## Matrix Gla protein (MGP) in Canis lupus

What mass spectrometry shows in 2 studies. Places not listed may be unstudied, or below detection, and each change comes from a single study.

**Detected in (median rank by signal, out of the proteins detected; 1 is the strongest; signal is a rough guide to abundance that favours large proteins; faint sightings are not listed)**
* cerebrospinal fluid  no. 89 of 1000 (1 study)
* mammary tumor  no. 1300 of 2000 (1 study)

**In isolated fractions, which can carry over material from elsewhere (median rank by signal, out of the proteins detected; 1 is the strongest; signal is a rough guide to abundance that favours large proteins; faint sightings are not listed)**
* cerebrospinal fluid, depleted of abundant proteins  no. 92 of 1100 (1 study)
* cerebrospinal fluid, extracellular vesicles  no. 150 of 1300 (1 study)
* cerebrospinal fluid, SEC fraction 4  no. 180 of 1100 (1 study)

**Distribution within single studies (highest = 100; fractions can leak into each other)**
* fractions of cerebrospinal fluid: depleted of abundant proteins 100, whole 96, SEC fraction 4 39, extracellular vesicles 36, down to SEC fraction 5 2

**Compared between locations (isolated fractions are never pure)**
* SEC fraction 3 (EV-enriched) vs intact CSF, in pooled cerebrospinal fluid from dogs: 2.6x lower (n=3)
* SEC fraction 3 vs SEC fraction 5, in pooled cerebrospinal fluid from dogs: 15x higher (n=3)